**Free fatty acids in fasting blood plasma of non-diabetic adult humans**

Blood plasma was collected from non-diabetic adults at 5 AM after an overnight fast under supervision in a clinical research unit. These people served as controls in a study of persistent metabolic abnormalities in type 1 diabetes with good or poor glycemic control. Nine long-chain free fatty acids were measured by targeted LC-MS/MS. In the fasting state, plasma free fatty acids come mainly from fat released from adipose tissue.

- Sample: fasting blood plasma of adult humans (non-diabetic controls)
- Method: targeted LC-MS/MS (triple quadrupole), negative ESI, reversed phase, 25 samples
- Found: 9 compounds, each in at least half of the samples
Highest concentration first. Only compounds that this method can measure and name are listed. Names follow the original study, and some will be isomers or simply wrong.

Oleic acid; Palmitic acid; Linoleic acid; Stearic acid; Palmitoleic acid; Myristic acid; Elaidic acid; Linolenic acid; Arachidonic acid.

Oleic, palmitic and linoleic acids lead the list, followed by stearic acid. This ordering matches the fatty acid composition of human adipose triglycerides, the main source of free fatty acids after an overnight fast. Elaidic acid is a trans isomer of oleic acid that comes from the diet, mostly from partially hydrogenated or ruminant fats.